# yebY Uncharacterized protein YebY, Escherichia coli [P64506]

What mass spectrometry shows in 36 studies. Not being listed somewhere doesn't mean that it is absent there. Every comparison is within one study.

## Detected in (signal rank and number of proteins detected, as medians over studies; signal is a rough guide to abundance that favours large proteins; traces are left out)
biofilm [#680 of 2400 (1 study)]
cultured cells [#910 of 1900 (30 studies, middle half 760 to 1100)]
cultured cells (Escherichia coli with Escherichia virus T7) [#1800 of 2700 (1 study)]

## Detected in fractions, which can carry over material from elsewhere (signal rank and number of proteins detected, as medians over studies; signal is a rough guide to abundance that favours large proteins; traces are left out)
cultured cells, insoluble fraction [#600 of 2100 (1 study)]
cultured cells, soluble fraction [#600 of 2100 (1 study)]

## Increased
CP4-57 prophage deletion vs wild type, mid-log in LB, in Escherichia coli MG1655 cultures: 1.7x (n=3)
ssrA deletion vs wild type, mid-log in LB, in Escherichia coli MG1655 cultures: 2.1x (n=3)
exponential phase vs lag phase, in Escherichia coli K-12 DH5α cells grown in M9LB medium: 1.5x (n=3)
sdsR deletion vs wild type, in Escherichia coli K-12 MG1655 cells grown in Gutnick minimal medium and nitrogen-starved for 24 h: 1.4x (n=3)
mnmA deletion vs wild type, in Escherichia coli BW25113 cells grown anaerobically in LB with nitrate: 1.8x (n=3)
stationary phase (22 h) vs exponential phase (3 h), in Escherichia coli BLR(DE3) cells grown in Luria Bertani broth: 19x (n=5)

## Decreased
dnaKJ and lon deletion vs wild type, in Escherichia coli MG1655 cells grown in LB: 1.9x (n=2)
early stationary phase vs exponential phase, in Escherichia coli K-12 DH5α cells grown in M9LB medium: 1.6x (n=3)
nitroxoline-resistant mutant M7 vs wild type, in Escherichia coli ATCC 25922 grown to early stationary phase in Mueller-Hinton broth: 1.8x (n=4)
lon E240K suppressor vs rnpA49 parent, both at 30 C, in Escherichia coli K-12 MG1655 cultures: 1.4x (n=2)
lon E240K suppressor vs rnpA49 parent, both at 40 C, in Escherichia coli K-12 MG1655 cultures: 1.4x (n=2)
5x rnpA49 amplification vs rnpA49 parent, both at 30 C, in Escherichia coli K-12 MG1655 cultures: 1.5x (n=2)
5x rnpA49 amplification vs rnpA49 parent, both at 40 C, in Escherichia coli K-12 MG1655 cultures: 2.3x (n=2)